## KCNC2 Voltage-gated potassium channel KCNC2 in Homo sapiens [Q96PR1]

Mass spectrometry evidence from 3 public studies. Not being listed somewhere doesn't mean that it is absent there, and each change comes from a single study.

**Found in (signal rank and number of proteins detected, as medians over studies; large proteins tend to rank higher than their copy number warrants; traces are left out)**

• cerebral cortex [no. 3800 of 5600 (1 study)]
• prefrontal cortex [no. 5300 of 8500 (1 study)]
• white matter [no. 4800 of 6900 (1 study)]